## Rattus norvegicus Transmembrane protein 131 (Tmem131)

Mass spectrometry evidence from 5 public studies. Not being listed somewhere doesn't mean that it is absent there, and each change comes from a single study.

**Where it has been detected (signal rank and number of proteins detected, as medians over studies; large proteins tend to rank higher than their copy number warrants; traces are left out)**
bone marrow mesenchymal stromal cells	#460 of 7300 (1 study)
INS-1E cells	#3700 of 10000 (1 study)
heart primordium	#3500 of 7200 (1 study)
primitive heart tube	#3800 of 7100 (1 study)

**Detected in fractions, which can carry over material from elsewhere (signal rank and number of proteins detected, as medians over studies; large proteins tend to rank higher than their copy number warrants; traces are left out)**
INS-1E cells, membranes	#1700 of 9300 (1 study)

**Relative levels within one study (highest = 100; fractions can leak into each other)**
fractions of INS-1E cells: membranes 100, whole 34, nucleus 29

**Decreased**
thapsigargin 200 nM (16 h) vs untreated [rat INS-1E insulinoma cells]: 2.5-fold (n=2)
thapsigargin 200 nM (24 h) vs untreated [rat INS-1E insulinoma cells]: 2.7-fold (n=2)
7-day myotubes vs undifferentiated myoblasts [membrane-enriched fraction of rat L6 myoblast cell line differentiated into myotubes]: 1.4-fold (n=3)

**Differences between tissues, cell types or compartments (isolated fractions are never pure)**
membrane fraction vs total lysate [Rattus norvegicus INS-1E cells]: 2.3-fold higher (n=3)